## Flagellar calcium-binding 44 kDa protein (Tb927.8.5460), Trypanosoma brucei

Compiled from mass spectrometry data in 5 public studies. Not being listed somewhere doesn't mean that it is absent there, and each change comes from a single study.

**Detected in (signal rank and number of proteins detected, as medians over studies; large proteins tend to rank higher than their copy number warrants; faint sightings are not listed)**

- cultured cells: no. 53 of 3600 (3 studies, 18 to 87)
- bloodstream form: no. 110 of 3900 (1 study)

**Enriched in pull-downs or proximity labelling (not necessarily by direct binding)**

- streptavidin pull-downs after APEX2 proximity labelling in Trypanosoma brucei bloodstream forms purified from infected mice | Alba4::APEX2 pull-down in TbDYRK knockout vs parental line without tag, late infection | 4.2× (n=3)
- streptavidin pull-downs from Trypanosoma brucei bloodstream forms | CARP3-BirA* proximity labelling vs control | 4.2× (n=3)